# Mus musculus Dtd2 – D-aminoacyl-tRNA deacylase 2

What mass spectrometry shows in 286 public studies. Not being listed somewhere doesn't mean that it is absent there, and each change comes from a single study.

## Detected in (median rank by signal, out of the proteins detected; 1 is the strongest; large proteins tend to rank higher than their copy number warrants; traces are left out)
- lung tumor — rank 1000 of 5500 (1 study)
- C2C12 myotubes — rank 1000 of 3700 (2 studies, 590 to 1500)
- visceral adipose tissue — rank 1600 of 6300 (2 studies, 930 to 2200)
- testis — rank 1600 of 6600 (6 studies, 370 to 2700)
- subcutaneous adipose tissue — rank 1700 of 6200 (2 studies, 920 to 2400)
- pancreatic epithelial cells — rank 1600 of 5400 (1 study)
- pancreatic cancer cells — rank 1800 of 7100 (1 study)
- epididymal white adipose tissue — rank 1500 of 4800 (5 studies, 1200 to 3600)
- spinal cord — rank 1700 of 5400 (2 studies, 1200 to 2100)
- peripheral nerve — rank 1300 of 2900 (1 study)
- reticulocytes — rank 1000 of 1900 (1 study)
- small cell lung cancer cells — rank 1800 of 5700 (1 study)
- bone marrow-derived dendritic cells — rank 1200 of 2600 (1 study)
- quadriceps muscle — rank 1600 of 4000 (1 study)
- heart left ventricle — rank 1300 of 2500 (2 studies, 1000 to 1500)
- embryonic fibroblasts — rank 2100 of 6700 (8 studies, middle half 1000 to 2700)
- spinal cord stem cell cultures — rank 2300 of 7700 (1 study)
- brown adipose tissue — rank 2000 of 6000 (5 studies, 690 to 3500)
- lens — rank 1400 of 3100 (2 studies, 1300 to 1600)
- oocytes — rank 1800 of 4700 (2 studies, 1200 to 2400)
- blood progenitor cells — rank 2500 of 8300 (1 study)
- cardiac outflow tract — rank 2200 of 6200 (1 study)
- thoracic aorta — rank 2600 of 7900 (1 study)
- gonadal adipose tissue — rank 2400 of 6400 (1 study)
- BV-2 cells — rank 2500 of 7100 (2 studies, 2400 to 2600)
- cultured microglia — rank 2500 of 7000 (1 study)
- LLC cells — rank 2300 of 5500 (1 study)
- ovary — rank 2500 of 6900 (2 studies, 1600 to 3500)
- lens fiber cells — rank 1500 of 2300 (1 study)
- pancreatic cancer organoids — rank 2200 of 5100 (1 study)
- spinal cord neural stem cells — rank 2300 of 5400 (1 study)
- B16-F10 cells — rank 2700 of 7400 (1 study)
- lung fibroblasts — rank 2700 of 7100 (1 study)
- peritoneal macrophages — rank 2600 of 6800 (1 study)
- cancer-associated fibroblasts — rank 2400 of 5500 (1 study)
- B16 cells — rank 2500 of 5600 (1 study)
- macrophages — rank 2500 of 5500 (2 studies, 1800 to 3100)
- pancreas — rank 2900 of 7400 (2 studies, 2000 to 3800)
- mammary tumor cells — rank 1800 of 2800 (2 studies, 1500 to 2000)
- lung adenocarcinoma cells — rank 2500 of 5500 (1 study)
- liver — rank 2500 of 5300 (57 studies, middle half 2000 to 3100)
- skeletal muscle — rank 2100 of 3700 (4 studies, 1000 to 3900)
- bEnd.3 cells — rank 2500 of 5300 (2 studies, 1800 to 3200)
- blastocyst — rank 2200 of 4200 (1 study)
- sciatic nerve — rank 2800 of 6700 (4 studies, 1300 to 4900)
- MH22a cells — rank 2800 of 6300 (1 study)
- bone marrow-derived dendritic cells (Mus musculus with Murine coronavirus) — rank 1800 of 2600 (1 study)
- heart — rank 2500 of 5200 (6 studies, 1800 to 4700)
- pancreatic islets — rank 2700 of 5900 (5 studies, 1600 to 3900)
- lung — rank 3000 of 7000 (9 studies, middle half 1600 to 3500)
- immortalized bone marrow-derived macrophages — rank 2600 of 5400 (2 studies, 1200 to 4100)
- small intestine — rank 3000 of 6900 (1 study)
- full-grown oocytes — rank 2100 of 3400 (1 study)
- alveolar macrophages — rank 2300 of 4000 (1 study)
- microglia — rank 2900 of 6500 (4 studies, 2200 to 5700)
- Hoxb8-derived macrophages — rank 2400 of 4300 (1 study)
- IMG microglial cells — rank 3300 of 7700 (2 studies, 2700 to 3900)
- large intestine — rank 3200 of 7300 (1 study)
- T cells — rank 2900 of 5700 (2 studies, 2600 to 3100)
- N9 microglia — rank 3000 of 6300 (1 study)
- gastruloids — rank 2700 of 5000 (1 study)
- skin fibroblasts — rank 2800 of 5400 (1 study)
- thymus — rank 3400 of 7900 (2 studies, 2700 to 4200)
- kidney — rank 3200 of 6700 (10 studies, middle half 2800 to 3500)
- cortical astrocytes — rank 3200 of 6500 (1 study)
- spleen — rank 3500 of 7800 (8 studies, middle half 3000 to 4100)
- reprogrammed hepatocytes — rank 2500 of 3800 (1 study)
- NCU10K cells — rank 2400 of 3600 (1 study)
- nucleus pulposus — rank 2600 of 4300 (1 study)
- striatum — rank 3600 of 7800 (3 studies, 3400 to 3900)
- subcutaneous white adipose tissue — rank 3200 of 6100 (3 studies, 2300 to 4200)
- NSC-34 cells — rank 3300 of 6300 (1 study)
- brain — rank 3400 of 6600 (17 studies, middle half 2500 to 4600)
- mIMCD-3 cells — rank 3000 of 5100 (2 studies, 2900 to 3200)
- retina — rank 3000 of 4800 (7 studies, 1400 to 4700)
- LM3 cells — rank 3200 of 5800 (1 study)
- bone marrow-derived macrophages — rank 3400 of 6300 (5 studies, 1600 to 4200)
- intestine — rank 3100 of 5300 (2 studies, 1500 to 4800)
- liver sinusoidal endothelial cells — rank 3500 of 6500 (1 study)
- kidney tubules — rank 3500 of 6600 (1 study)
- colon — rank 3900 of 8200 (4 studies, 1500 to 4400)
- bone marrow — rank 3800 of 7600 (2 studies, 3100 to 4500)
- kidney glomerulus — rank 4100 of 8800 (1 study)
- hypothalamus — rank 3600 of 6800 (2 studies)
- posterior presomitic mesoderm — rank 3800 of 7400 (1 study)
- glomerulus — rank 3500 of 6300 (3 studies, 2800 to 4000)
- adipose tissue — rank 3600 of 6500 (1 study)
- embryonic stem cells — rank 3400 of 5700 (13 studies, middle half 2700 to 3900)
- CD8+ T cells — rank 3700 of 7100 (6 studies, 1600 to 4600)
- calvarial osteoblasts — rank 3100 of 4800 (1 study)
- right ventricle — rank 3200 of 5100 (1 study)
- jejunum — rank 3900 of 7600 (2 studies, 2900 to 5000)
- astrocytes — rank 3700 of 6800 (2 studies, 3400 to 4000)
- cerebellum — rank 3700 of 6900 (3 studies, 3000 to 4800)
- lymph node T cells — rank 3800 of 7000 (1 study)
- soleus muscle — rank 3300 of 5100 (2 studies, 3000 to 3500)
- neocortex — rank 3300 of 5100 (1 study)
- round spermatids — rank 3600 of 6100 (2 studies, 2700 to 4500)
- splenic red pulp macrophages — rank 3700 of 6400 (1 study)
- glomeruli — rank 4600 of 9700 (1 study)
- spermatocytes — rank 3900 of 7000 (1 study)
- iKras PDAC cells — rank 3400 of 5100 (1 study)
- CD4+ T cells — rank 3900 of 6600 (4 studies, 2800 to 4600)
- pluripotent stem cells — rank 4000 of 7000 (1 study)
- somites — rank 4200 of 7500 (1 study)
- brain endothelial cells — rank 4100 of 7200 (1 study)
- cerebral cortex — rank 4000 of 6800 (3 studies, 3400 to 5000)
- Ba/F3 cells — rank 3700 of 5700 (1 study)
- Th2 cells — rank 4200 of 7200 (2 studies, 3500 to 4800)
- thalamus — rank 4600 of 8800 (1 study)
- RAW264.7 cells — rank 3700 of 5500 (2 studies, 3300 to 4100)
- dorsal root ganglion — rank 4800 of 8800 (2 studies, 4000 to 5600)
- stomach — rank 4500 of 7700 (3 studies, 4200 to 5200)
- hippocampus — rank 3900 of 5800 (7 studies, 2000 to 5700)
- head — rank 3900 of 5800 (1 study)
- left atrium — rank 3800 of 5500 (1 study)
- gonadal white adipocytes — rank 4500 of 7600 (1 study)
- MutuDC cells — rank 4200 of 6400 (1 study)
- cytotoxic T cells — rank 4200 of 6600 (3 studies, 2600 to 4700)
- anterior presomitic mesoderm — rank 4700 of 7500 (1 study)
- C2C12 cells — rank 4200 of 6100 (2 studies, 3400 to 5000)
- primary myoblasts — rank 4200 of 6000 (1 study)
- tenocytes — rank 4300 of 6200 (1 study)
- ML-1 cells — rank 4700 of 7000 (1 study)
- neuroblastoma tumor — rank 5200 of 8200 (2 studies, 3900 to 6500)
- spermatogonia — rank 4900 of 7300 (1 study)
- cortical neurons — rank 5100 of 7700 (2 studies, 4500 to 5600)
- mammary xenograft tumor (Homo sapiens with Mus musculus) — rank 5400 of 8300 (1 study)
- activated B cells — rank 5300 of 7800 (2 studies, 4800 to 5800)
- fibroblasts — rank 5400 of 7900 (1 study)
- MIN6 cells — rank 5700 of 8300 (1 study)

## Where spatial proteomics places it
- 60s ribosomal subunit — E14TG2a cells
- 60S ribosome — E14TG2a cells

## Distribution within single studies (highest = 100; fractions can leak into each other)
- skeletal muscle 100, heart 54, subcutaneous white adipose tissue 36, gonadal adipose tissue 36, down to lung 15
- sciatic nerve 100, dorsal root ganglion 30, dorsal spinal cord 28, paw skin 18
- fractions of neural stem cells: cytosol 100, whole 51, nucleus 24

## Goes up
- secreted proteins in concentrated culture supernatant of mouse 9091 pancreatic cancer cells; trametinib plus nintedanib (3 days) vs untreated: 1.9-fold (n=3)
- secreted proteins in concentrated culture supernatant of mouse 9091 pancreatic cancer cells; trametinib plus nintedanib (7 days) vs untreated: 2.5-fold (n=3)
- B cells purified from lymph nodes of adult C57BL/6 mice; anti-IgM + IL-4 (40 h) vs naive: 1.9-fold (n=3)
- CD8+ T cells from wild-type mice; CD3/CD28 stimulation for 48 h vs not stimulated, Foxk1 knockout: 1.6-fold (n=4)
- in vitro activated cytotoxic T lymphocytes from mouse, maintained in IL-2; cycloheximide vs none, during 4.5 h anti-CD3 restimulation, Usp30 knockout: 1.8-fold (n=4)
- inguinal white adipose tissue of adult male C57BL/6J mice; high-fat diet-induced obesity vs chow-fed control: 2.5-fold (n=5)
- kidney of 21-month-old male C57BL/6J mice; young plasma sEV injection vs PBS injection: 1.6-fold (n=4)
- mouse kidney medullary (KM) cells; ethanol vs untreated, in Bbs4 knockout cells: quantified only in Bbs4 KO EtOH (n=3)
- whole lenses of postnatal day 30 C57BL/6J mice vs whole lenses of postnatal day 1 C57BL/6J mice; postnatal day 30 vs postnatal day 1, wild type: 1.5-fold (n=3)
- preosteoclasts derived from mouse bone marrow cells cultured with M-CSF; RANKL vs no RANKL, both with M-CSF and arginine: quantified only in RANKL + Arg (n=4)
- superior mesenteric artery of 14-week-old mice; smooth muscle-specific LRP1 knockout vs wild type: quantified only in LRP1 knockout (n=4)

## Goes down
- interscapular brown adipose tissue of mice; high-fat diet vs normal chow diet: 1.5-fold (n=4)
- mouse embryonic fibroblasts and early iPSC colonies during reprogramming with Yamanaka factors; CYLD-deficient vs wild-type, day 3 of reprogramming: 2.1-fold (n=3)
- mouse embryonic fibroblasts and early iPSC colonies during reprogramming with Yamanaka factors; CYLD-deficient vs wild-type, day 4 of reprogramming: 3.4-fold (n=3)
- epididymal visceral white adipose tissue of mice; 4 weeks high-fat diet then 4 weeks chow vs 8 weeks regular chow: 1.8-fold (n=5)
- mouse embryonic stem cell-derived gastruloids; 72 h vs 0 h: 1.6-fold (n=3)
- mouse embryonic stem cell-derived gastruloids; 96 h vs 0 h: 1.7-fold (n=3)
- immortalized bone-marrow-derived macrophages from mice; Pam3CSK4 (100 ng/mL, 6 h) vs untreated: 1.9-fold (n=3)
- immortalized bone-marrow-derived macrophages from mice; extracellular Kdo2-lipid A (1 ng/mL, 24 h) vs untreated: 1.8-fold (n=3)
- immortalized bone-marrow-derived macrophages from mice; transfected Kdo2-lipid A (1 ng/mL, 24 h) vs untreated: 2.6-fold (n=3)
- immortalized bone-marrow-derived macrophages from mice; Pam3CSK4 priming then transfected Kdo2-lipid A vs untreated: 2-fold (n=3)
- immortalized bone-marrow-derived macrophages from mice; Pam3CSK4 priming then transfected lipid IVa vs untreated: 1.7-fold (n=3)
- livers of 5-week-old HyD-LIR flox/flox mice; hepatocyte-specific HyD-LIR-Venus expression (Alb-Cre) vs HyD-LIR flox/flox control without Cre: 1.6-fold
- neocortex lysate of CD-1 mice; E15.5 vs E14: 2.3-fold (n=3)
- oocytes isolated from mouse ovaries; postnatal day 5 vs day 2: 2.3-fold (n=6)
- mouse RAW264.7 macrophage cell line; IFN-γ and LPS (24 h) vs untreated: 2.2-fold (n=3, technical repeats)
- back skin of adult mice; imiquimod with vehicle gel vs vehicle gel only: 1.5-fold (n=6)

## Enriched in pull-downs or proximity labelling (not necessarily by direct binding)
- primary hippocampal neurons from wild-type neonatal mice cultured to DIV12, biotinylated by antibody-guided proximity labeling; anti-IgLON5 antibody-induced IgLON5 cluster proximity labeling vs control IgG labeling: 2.5-fold (n=4)

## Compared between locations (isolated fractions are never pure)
- Mus musculus; cTECs vs mTECs: 1.3-fold higher (n=3)
- Mus musculus nuclear extract; kidney vs liver, ZT10: 1.9-fold lower (n=3)
- Mus musculus; liver vs brain: 1.5-fold higher (n=2)
- Mus musculus nuclear extract; lung vs liver, ZT10: 2.3-fold lower (n=3)
- mouse neural stem cells; nucleus vs cytosol: 4.2-fold lower (n=4)